**Mycobacterium tuberculosis Rv1592c Probable inactive lipase Rv1592c**

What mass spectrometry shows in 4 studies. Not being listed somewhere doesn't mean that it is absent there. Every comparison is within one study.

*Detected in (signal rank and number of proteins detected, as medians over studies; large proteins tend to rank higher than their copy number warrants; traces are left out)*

- cultured cells  no. 1500 of 2500 (3 studies, 1200 to 1600)

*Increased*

- corramycin (0.125x MIC, 5 d) vs DMSO — Mycobacterium tuberculosis H37Ra cells grown in 7H9 medium with OADC — 2.3x (n=4)

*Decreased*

- acid stress pH 4.5 vs pH 6.5 — cell lysate of Mycobacterium tuberculosis clinical isolate S169 cultures — 2.5x (n=3)